**Caenorhabditis elegans adh-5 (Alcohol dehydrogenase class-3)**

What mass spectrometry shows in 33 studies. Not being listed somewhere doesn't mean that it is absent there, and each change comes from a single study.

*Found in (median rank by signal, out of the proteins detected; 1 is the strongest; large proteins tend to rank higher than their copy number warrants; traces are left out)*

• whole animal; rank 240 of 4300 (5 studies, 100 to 360)
• whole body; rank 550 of 5100 (9 studies, middle half 380 to 700)
• dauer larva; rank 440 of 3100 (1 study)
• embryo; rank 350 of 1900 (1 study)
• gravid adult; rank 480 of 3400 (1 study)
• young adult; rank 460 of 3000 (4 studies, 300 to 870)
• L4 larva; rank 560 of 3800 (2 studies)
• whole organism; rank 590 of 4100 (6 studies, 420 to 760)
• larva; rank 660 of 3300 (1 study)
• gonad; rank 710 of 2500 (1 study)
• adult worm; rank 670 of 2100 (1 study)
• whole worm; rank 660 of 1400 (1 study)
• intestine; rank 920 of 2100 (1 study)

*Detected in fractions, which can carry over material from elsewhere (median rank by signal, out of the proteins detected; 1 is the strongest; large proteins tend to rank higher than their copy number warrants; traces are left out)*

• whole-animal lysate, insoluble fraction; rank 210 of 2700 (1 study)
• whole-animal lysate, soluble fraction; rank 330 of 4000 (1 study)
• whole animal, insoluble fraction; rank 570 of 3900 (1 study)
• L4 larva, mitochondria; rank 1500 of 5900 (1 study)

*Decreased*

• single whole adult Caenorhabditis elegans worms | adult day 10 vs adult day 5 | 1.6× (n=10)
• whole daf-2(e1370) mutant Caenorhabditis elegans larvae | L3 larvae (exiting dauer) vs dauer larvae | 2.1× (n=3)